Title: Chlorocebus sabaeus CPNE2 – Copine 2 [A0A0D9QY22]

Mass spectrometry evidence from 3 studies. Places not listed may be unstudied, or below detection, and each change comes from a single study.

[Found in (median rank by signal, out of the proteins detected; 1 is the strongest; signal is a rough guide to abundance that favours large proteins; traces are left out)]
  COS-7 cells — no. 1800 of 7900 (1 study)
  Vero E6 cells — no. 2500 of 6100 (1 study)
  Vero E6 cells (Chlorocebus sabaeus with Severe acute respiratory syndrome coronavirus 2) — no. 2300 of 5300 (2 studies, 2300 to 2400)